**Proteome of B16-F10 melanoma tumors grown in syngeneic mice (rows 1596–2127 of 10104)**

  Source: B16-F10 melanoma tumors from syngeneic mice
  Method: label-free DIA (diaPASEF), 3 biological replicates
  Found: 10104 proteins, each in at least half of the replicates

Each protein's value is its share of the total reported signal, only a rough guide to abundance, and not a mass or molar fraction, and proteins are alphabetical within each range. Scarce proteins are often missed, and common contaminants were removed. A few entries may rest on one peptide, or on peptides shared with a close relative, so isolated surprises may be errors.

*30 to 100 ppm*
  Aacs [Q9D2R0]
  Abcc1 [O35379]
  Abcf2 [Q99LE6]
  Abhd16a [Q9Z1Q2]
  Acaca [Q5SWU9]
  Acacb [E9Q4Z2]
  Acot8 [P58137]
  Acp2 [P24638]
  Acsl5 [Q8JZR0]
  Actg1 [P63260]
  Actn2 [Q9JI91]
  Adam17 [Q9Z0F8]
  Adar [Q99MU3]
  Add1 [Q9QYC0]
  Adgrl2 [Q8JZZ7]
  Adh5 [P28474]
  Adipoq [Q60994]
  Adsl [P54822]
  Aebp1 [Q640N1]
  Afg3l1 [Q920A7]
  Agpat3 [Q9D517]
  Ahsg [P29699]
  Ak4 [Q9WUR9]
  Akap1 [O08715]
  Akap8 [Q9DBR0]
  Aldh1a2 [Q62148]
  Alg9 [Q8VDI9]
  Amacr [O09174]
  Ankfy1 [Q810B6]
  Ano10 [Q8BH79]
  Ano6 [Q6P9J9]
  Anxa3 [O35639]
  Ap2a2 [P17427]
  Ap2m1 [P84091]
  Ap3b1 [Q9Z1T1]
  Ap3m1 [Q9JKC8]
  Ap3s2 [Q8BSZ2]
  Apex1 [P28352]
  Aph1c [Q9DCZ9]
  Arf6 [P62331]
  Arglu1 [Q3UL36]
  Arhgef2 [Q60875]
  Arl3 [Q9WUL7]
  Armc1 [Q9D7A8]
  Atl1 [Q8BH66]
  Atp6ap1 [Q9R1Q9]
  Atp6v0a2 [P15920]
  Atp6v1b1 [Q91YH6]
  Bcl2l13 [P59017]
  Bet1 [O35623]
  Bicd1 [Q8BR07]
  Blvra [Q9CY64]
  Brpf1 [B2RRD7]
  Bzw1 [Q9CQC6]
  Bzw2 [Q91VK1]
  C4b [P01029]
  Cabs1 [Q8C633]
  Camk2d [Q6PHZ2]
  Cand2 [Q6ZQ73]
  Cap2 [Q9CYT6]
  Cavin1 [O54724]
  Ccdc51 [Q3URS9]
  Cd109 [Q8R422]
  Cd47 [Q61735]
  Cd68 [P31996]
  Cdc37 [Q61081]
  Cdc40 [Q9DC48]
  Cdc42bpg [Q80UW5]
  Cebpz [P53569]
  Cers4 [Q9D6J1]
  Cers5 [Q9D6K9]
  Chmp1a [Q921W0]
  Chmp1b2 [Q9CQD4]
  Chmp2a [Q9DB34]
  Clgn [P52194]
  Clptm1l [Q8BXA5]
  Clu [Q06890]
  Cmc1 [Q9CPZ8]
  Cnn2 [Q08093]
  Coasy [Q9DBL7]
  Col12a1 [Q60847]
  Col1a2 [Q01149]
  Comt [O88587]
  Copg2 [Q9QXK3]
  Cops2 [P61202]
  Cops3 [O88543]
  Cops4 [O88544]
  Coq9 [Q8K1Z0]
  Coro1c [Q9WUM4]
  Cpne1 [Q8C166]
  Cpox [P36552]
  Cpsf1 [Q9EPU4]
  Cpsf3 [Q9QXK7]
  Cpt1a [P97742]
  Cpt2 [P52825]
  Cr1l [Q64735]
  Crtap [Q9CYD3]
  Csde1 [Q91W50]
  Csk [P41241]
  Csnk1d [Q9DC28]
  Cstf2 [Q8BIQ5]
  Cstf3 [Q99LI7]
  Ctdnep1 [Q3TP92]
  Ctps1 [P70698]
  Ctsa [P16675]
  Cttn [Q60598]
  Cyfip1 [Q7TMB8]
  Dcps [Q9DAR7]
  Dctn2 [Q99KJ8]
  Ddx19a [Q61655]
  Ddx42 [Q810A7]
  Ddx46 [Q569Z5]
  Ddx47 [Q9CWX9]
  Dek [Q7TNV0]
  Des [P31001]
  Dgkh [D3YXJ0]
  Dhx30 [Q99PU8]
  Dhx8 [A2A4P0]
  Dip2b [Q3UH60]
  Dmtn [Q9WV69]
  Dnaja4 [Q9JMC3]
  Dnajb1 [Q9QYJ3]
  Dnajc11 [Q5U458]
  Dnajc19 [Q9CQV7]
  Dnajc7 [Q9QYI3]
  Dnm1l [Q8K1M6]
  Dnm2 [P39054]
  Dnpep [Q9Z2W0]
  Dock7 [Q8R1A4]
  Dpagt1 [P42867]
  Dpp7 [Q9ET22]
  Drg2 [Q9QXB9]
  Dtymk [P97930]
  Ech1 [O35459]
  Eci2 [Q9WUR2]
  Ecpas [Q6PDI5]
  Ecsit [Q9QZH6]
  Eefsec [Q9JHW4]
  Ehd1 [Q9WVK4]
  Eif2a [Q8BJW6]
  Eif2s3x [Q9Z0N1]
  Eif3j2 [Q66JS6]
  Eif3k [Q9DBZ5]
  Eif4g2 [Q62448]
  Emc10 [Q3TAS6]
  Emilin1 [Q99K41]
  Endod1 [Q8C522]
  Erap1 [Q9EQH2]
  Erbin [Q80TH2]
  Ercc3 [P49135]
  Ermp1 [Q3UVK0]
  Ethe1 [Q9DCM0]
  Exosc2 [Q8VBV3]
  F13a1 [Q8BH61]
  Fam50a [Q9WV03]
  Fam98a [Q3TJZ6]
  Fam98b [Q80VD1]
  Fcgr3 [P08508]
  Fcgrt [Q61559]
  Fen1 [P39749]
  Fkbp5 [Q64378]
  Flnb [Q80X90]
  Flot1 [O08917]
  Fscn1 [Q61553]
  Ftsj3 [Q9DBE9]
  Fzd7 [Q61090]
  Galc [P54818]
  Galnt11 [Q921L8]
  Galnt7 [Q80VA0]
  Gatd3 [Q9D172]
  Gda [Q9R111]
  Gls [D3Z7P3]
  Gng4 [P50153]
  Gng5 [Q80SZ7]
  Gnl1 [P36916]
  Gnpat [P98192]
  Gnpda1 [O88958]
  Golga5 [Q9QYE6]
  Golga7 [Q91W53]
  Golim4 [Q8BXA1]
  Golm2 [Q6P2L7]
  Gp1bb [P56400]
  Gpd1 [P13707]
  Gps1 [Q99LD4]
  Grhpr [Q91Z53]
  Gspt1 [Q8R050]
  Gstm1 [P10649]
  Gstm2 [P15626]
  Gsto1 [O09131]
  Gyg1 [Q9R062]
  H2bc1 [P70696]
  Hacd2 [Q9D3B1]
  Hadh [Q61425]
  Hars1 [Q61035]
  Hccs [P53702]
  Hcfc1 [Q61191]
  Hira [Q61666]
  Hmgb2 [P30681]
  Hmgcs1 [Q8JZK9]
  Hnrnph2 [P70333]
  Hnrnpul1 [Q8VDM6]
  Hp1bp3 [Q3TEA8]
  Hrg [Q9ESB3]
  Hs1bp3 [Q3TC93]
  Hs2st1 [Q8R3H7]
  Hsdl1 [Q8BTX9]
  Hspa14 [Q99M31]
  Htatip2 [Q9Z2G9]
  Ighg2b [P01867]
  Ik [Q9Z1M8]
  Impdh2 [P24547]
  Inf2 [Q0GNC1]
  Itga1 [Q3V3R4]
  Itga11 [P61622]
  Itgb3 [O54890]
  Itih3 [Q61704]
  Jtb [O88824]
  Kiaa2013 [Q91X21]
  Kifc1 [Q9QWT9]
  Klhdc8a [Q91XA8]
  Kpna3 [O35344]
  Kpna6 [O35345]
  Krr1 [Q8BGA5]
  Larp1 [Q6ZQ58]
  Larp4 [Q8BWW4]
  Lasp1 [Q61792]
  Ldlr [P35951]
  Lemd2 [Q6DVA0]
  Lman2l [P59481]
  Lmbrd1 [Q8K0B2]
  Lpcat1 [Q3TFD2]
  Lrp1 [Q91ZX7]
  Lsm12 [Q9D0R8]
  Lsm6 [P62313]
  Lsm8 [Q6ZWM4]
  Lum [P51885]
  Lyrm2 [Q8R033]
  Mad2l1 [Q9Z1B5]
  Maged1 [Q9QYH6]
  Mak16 [Q8BGS0]
  Man1a1 [P45700]
  Man1a2 [P39098]
  Man1b1 [A2AJ15]
  Man2b1 [O09159]
  Man2b2 [O54782]
  Manba [Q8K2I4]
  Map4 [P27546]
  Mapk3 [Q63844]
  Mapre1 [Q61166]
  Mars1 [Q68FL6]
  Mat2b [Q99LB6]
  Mavs [Q8VCF0]
  Mbnl1 [Q9JKP5]
  Mep1b [Q61847]
  Metap2 [O08663]
  Mfge8 [P21956]
  Mfsd1 [Q9DC37]
  Mfsd10 [Q9D2V8]
  Mgat5 [Q8R4G6]
  Mical1 [Q8VDP3]
  Mitf [Q08874]
  Mob4 [Q6PEB6]
  Mpc1 [P63030]
  Mpst [Q99J99]
  Mrc1 [Q61830]
  Mrpl13 [Q9D1P0]
  Mrpl14 [Q9D1I6]
  Mrpl15 [Q9CPR5]
  Mrpl17 [Q9D8P4]
  Mrpl18 [Q9CQL5]
  Mrpl19 [Q9D338]
  Mrpl2 [Q9D773]
  Mrpl24 [Q9CQ06]
  Mrpl28 [Q9D1B9]
  Mrpl4 [Q9DCU6]
  Mrpl45 [Q9D0Q7]
  Mrpl47 [Q8K2Y7]
  Mrpl49 [Q9CQ40]
  Mrpl53 [Q9D1H8]
  Mrps18a [Q99N85]
  Mrps18b [Q99N84]
  Mrps25 [Q9D125]
  Mrps31 [Q61733]
  Mrps35 [Q8BJZ4]
  Mrps7 [Q80X85]
  Mta1 [Q8K4B0]
  Mta2 [Q9R190]
  Mtch1 [Q791T5]
  Mtnd4 [P03911]
  Mtrex [Q9CZU3]
  Mvd [Q99JF5]
  Myg1 [Q9JK81]
  Naa50 [Q6PGB6]
  Naga [Q9QWR8]
  Naxd [Q9CZ42]
  Ncald [Q91X97]
  Ncbp1 [Q3UYV9]
  Ndc1 [Q8VCB1]
  Ndrg1 [Q62433]
  Ndufa5 [Q9CPP6]
  Ndufaf1 [Q9CWX2]
  Ndufaf3 [Q9JKL4]
  Ndufs6 [P52503]
  Necap2 [Q9D1J1]
  Nhp2 [Q9CRB2]
  Nip7 [Q9CXK8]
  Nipsnap1 [O55125]
  Nipsnap3b [Q9CQE1]
  Nme3 [Q9WV85]
  Nmral1 [Q8K2T1]
  Noc2l [Q9WV70]
  Nol11 [Q8BJW5]
  Nol6 [Q8R5K4]
  Nploc4 [P60670]
  Nrdc [Q8BHG1]
  Nsa2 [Q9CR47]
  Nucb2 [P81117]
  Nudcd2 [Q9CQ48]
  Numa1 [E9Q7G0]
  Nup107 [Q8BH74]
  Nup133 [Q8R0G9]
  Nup214 [Q80U93]
  Nup37 [Q9CWU9]
  Nup54 [Q8BTS4]
  Nup62 [Q63850]
  Nvl [Q9DBY8]
  Nxf1 [Q99JX7]
  Ogt [Q8CGY8]
  Otub1 [Q7TQI3]
  Oxa1l [Q8BGA9]
  Ig gamma-2A chain C region secreted form (P01864)
  P3h1 [Q3V1T4]
  Pabpn1 [Q8CCS6]
  Pakap [O54931]
  Pals2 [Q9JLB0]
  Parvb [Q9ES46]
  Pc [Q05920]
  Pcm1 [Q9R0L6]
  Pcmt1 [P23506]
  Pcyt1b [Q811Q9]
  Pdcd5 [P56812]
  Pdk1 [Q8BFP9]
  Pdlim1 [O70400]
  Pds5b [Q4VA53]
  Pelp1 [Q9DBD5]
  Pex11b [Q9Z210]
  Pfdn6 [Q03958]
  Pgls [Q9CQ60]
  Pgp [Q8CHP8]
  Pi4k2b [Q8CBQ5]
  Picalm [Q7M6Y3]
  Pld3 [O35405]
  Plscr1 [Q9JJ00]
  Plxnb2 [B2RXS4]
  Pno1 [Q9CPS7]
  Poglut2 [Q9JHP7]
  Polr2b [Q8CFI7]
  Pon1 [P52430]
  Ppa1 [Q9D819]
  Ppil1 [Q9D0W5]
  Ppp1cb [P62141]
  Ppp2r2a [Q6P1F6]
  Ppp3cb [P48453]
  Ppp5c [Q60676]
  Prkaa1 [Q5EG47]
  Prkaca [P05132]
  Prkag1 [O54950]
  Prkg1 [P0C605]
  Prodh [Q9WU79]
  Prpf4 [Q9DAW6]
  Psat1 [Q99K85]
  Psen1 [P49769]
  Psmc5 [P62196]
  Psmd5 [Q8BJY1]
  Pspc1 [Q8R326]
  Ptpa [P58389]
  Ptpn1 [P35821]
  Pttg1ip [Q8R143]
  Pum2 [Q80U58]
  Purb [O35295]
  Rab33b [O35963]
  Rab5a [Q9CQD1]
  Rabac1 [Q9Z0S9]
  Rad23a [P54726]
  Rars2 [Q3U186]
  Rasal1 [Q9Z268]
  Rbbp7 [Q60973]
  Rbfox2 [Q8BP71]
  Rbm10 [Q99KG3]
  Rbm15 [Q0VBL3]
  Rbm22 [Q8BHS3]
  Rbm28 [Q8CGC6]
  Retreg3 [Q9CQV4]
  Rfc2 [Q9WUK4]
  Rfc4 [Q99J62]
  Rhd [Q8CF94]
  Rheb [Q921J2]
  Rhot2 [Q8JZN7]
  Rnf121 [Q8R1Z9]
  Rnh1 [Q91VI7]
  Rpa1 [Q8VEE4]
  Rpl7l1 [Q9D8M4]
  Rps6ka3 [P18654]
  Rrm1 [P07742]
  Rrp9 [Q91WM3]
  Rsu1 [Q01730]
  Sap18 [O55128]
  Scamp1 [Q8K021]
  Scamp2 [Q9ERN0]
  Scamp4 [Q9JKV5]
  Scarb1 [Q61009]
  Sccpdh [Q8R127]
  Sec23a [Q01405]
  Sec23b [Q9D662]
  Sec31a [Q3UPL0]
  Seh1l [Q8R2U0]
  Sepsecs [Q6P6M7]
  Septin1 [P42209]
  Septin11 [Q8C1B7]
  Serinc1 [Q9QZI8]
  Serpina1c [Q00896]
  Serpina1d [Q00897]
  Serpina3m [Q03734]
  Serpinf2 [Q61247]
  Sf3b4 [Q8QZY9]
  Sgta [Q8BJU0]
  Sh3bgrl3 [Q91VW3]
  Sigmar1 [O55242]
  Slc12a9 [Q99MR3]
  Slc25a24 [Q8BMD8]
  Slc29a1 [Q9JIM1]
  Slc30a4 [O35149]
  Slc33a1 [Q99J27]
  Slc7a5 [Q9Z127]
  Smc1a [Q9CU62]
  Smc2 [Q8CG48]
  Smc3 [Q9CW03]
  Smchd1 [Q6P5D8]
  Snap23 [O09044]
  Snx3 [O70492]
  Snx5 [Q9D8U8]
  Snx6 [Q6P8X1]
  Son [Q9QX47]
  Sorbs1 [Q62417]
  Srp54 [P14576]
  Srp68 [Q8BMA6]
  Srp9 [P49962]
  Srrm1 [Q52KI8]
  Srrm2 [Q8BTI8]
  Ssrp1 [Q08943]
  Stat1 [P42225]
  Sugt1 [Q9CX34]
  Sumo2 [P61957]
  Supt16h [Q920B9]
  Tacc1 [Q6Y685]
  Tamm41 [Q3TUH1]
  Tars2 [Q3UQ84]
  Tbcb [Q9D1E6]
  Tbrg4 [Q91YM4]
  Tcea1 [P10711]
  Tcerg1 [Q8CGF7]
  Thoc1 [Q8R3N6]
  Thoc6 [Q5U4D9]
  Tial1 [P70318]
  Tigd5 [Q499M4]
  Timm13 [P62075]
  Tlcd4 [Q8CGF5]
  Tm9sf1 [Q9DBU0]
  Tmcc2 [Q80W04]
  Tmem11 [Q8BK08]
  Tmem167a [Q9CR64]
  Tmem245 [B1AZA5]
  Tmem41b [Q8K1A5]
  Tmem63b [Q3TWI9]
  Tmtc3 [Q8BRH0]
  Tnc [Q80YX1]
  Tnpo3 [Q6P2B1]
  Tollip [Q9QZ06]
  Tom1 [O88746]
  Tomm34 [Q9CYG7]
  Tomm5 [B1AXP6]
  Top2a [Q01320]
  Top2b [Q64511]
  Tpd52l2 [Q9CYZ2]
  Tpp1 [O89023]
  Trip12 [G5E870]
  Trmt112 [Q9DCG9]
  Troap [B7ZNG4]
  Ttc4 [Q8R3H9]
  Ttll12 [Q3UDE2]
  Tuba1c [P68373]
  Txnl1 [Q8CDN6]
  Ube2d3/Ube2d2 [P61079]
  Ube2i [P63280]
  Ubl4a [P21126]
  Ubl5 [Q9EPV8]
  Ubqln1 [Q8R317]
  Ubr4 [A2AN08]
  Ubr5 [Q80TP3]
  Ubxn1 [Q922Y1]
  Ubxn4 [Q8VCH8]
  Uchl5 [Q9WUP7]
  Ufl1 [Q8CCJ3]
  Uqcc2 [Q9CQY6]
  Ush1c [Q9ES64]
  Usp39 [Q3TIX9]
  Usp7 [Q6A4J8]
  Usp9x [P70398]
  Utp4 [Q8R2N2]
  Utp6 [Q8VCY6]
  Uxs1 [Q91XL3]
  Vamp7 [P70280]
  Vbp1 [P61759]
  Vkorc1l1 [Q6TEK5]
  Vwa8 [Q8CC88]
  Washc5 [Q8C2E7]
  Wdr12 [Q9JJA4]
  Wdr3 [Q8BHB4]
  Wdr6 [Q99ME2]
  Wdr74 [Q8VCG3]
  Wdr75 [Q3U821]
  Xab2 [Q9DCD2]
  Xpnpep3 [B7ZMP1]
  Xpo1 [Q6P5F9]
  Yes1 [Q04736]
  Yipf3 [Q3UDR8]
  Yipf4 [Q8C407]
  Yipf5 [Q9EQQ2]
  Ythdf3 [Q8BYK6]
  Zdhhc13 [Q9CWU2]
  Znf638 [Q61464]
  Zw10 [O54692]